**SPPL2c interactome in mouse testis: anti-SPPL2c pull-downs from wild-type versus Sppl2c knockout mice**

SPPL2c is an aspartyl intramembrane protease made only in the testis, where it contributes to male gamete function. Testes were lysed in the mild detergent DDM, and SPPL2c complexes were captured with beads carrying an antibody against the protease's C-terminus. The same pull-down from Sppl2c knockout testes shows what binds the beads nonspecifically, so proteins enriched in wild-type samples are candidate SPPL2c partners.

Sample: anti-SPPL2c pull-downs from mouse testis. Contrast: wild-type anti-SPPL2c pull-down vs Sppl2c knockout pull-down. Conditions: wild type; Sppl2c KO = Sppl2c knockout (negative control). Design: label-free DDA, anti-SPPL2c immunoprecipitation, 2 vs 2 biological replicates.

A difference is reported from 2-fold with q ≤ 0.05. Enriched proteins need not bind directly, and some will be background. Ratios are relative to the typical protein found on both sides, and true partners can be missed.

Of 849 proteins compared, 2 were enriched.

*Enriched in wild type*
  Sppl2c – Signal peptide peptidase-like 2C — 320x, 2/2 agree
  Canx – Calnexin — 7.6x, 2/2 agree

Among the proteins enriched with the bait is calnexin, an ER membrane chaperone that binds N-glycosylated client proteins during folding, about 7.6-fold higher in wild-type pull-downs. SPPL2c carries a single N-glycosylation site in its luminal domain. Frey1, a small known SPPL2c partner, was not detected by this approach.